**TNK1 (Tyrosine kinase non receptor 1) in Sus scrofa [A0A5G2QU12]**

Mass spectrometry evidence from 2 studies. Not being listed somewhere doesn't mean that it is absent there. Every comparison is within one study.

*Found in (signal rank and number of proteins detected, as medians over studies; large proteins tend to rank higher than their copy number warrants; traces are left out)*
stomach fundus — #980 of 2400 (1 study)
duodenum — #1300 of 3500 (1 study)
ileum — #1400 of 3300 (1 study)
proximal colon — #1800 of 3500 (1 study)
cecum — #2300 of 3500 (1 study)
jejunum — #2300 of 3500 (1 study)
pancreatic ductal organoids — #4800 of 8300 (1 study)